Bacteroides thetaiotaomicron BT_3383, Homeodomain-like protein

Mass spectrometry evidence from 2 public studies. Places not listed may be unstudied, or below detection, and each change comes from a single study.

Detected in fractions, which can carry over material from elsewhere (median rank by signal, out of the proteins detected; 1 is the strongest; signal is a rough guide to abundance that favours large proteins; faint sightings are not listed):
  cultured cells, outer membrane vesicles — #76 of 760 (1 study)
  cultured cells, membranes — #510 of 3200 (1 study)

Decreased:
  outer membrane vesicles from cultures of Bacteroides thetaiotaomicron VPI-5482; glucose-6-phosphate dehydrogenase (BT1221) deletion vs wild type: 2.6× (n=5)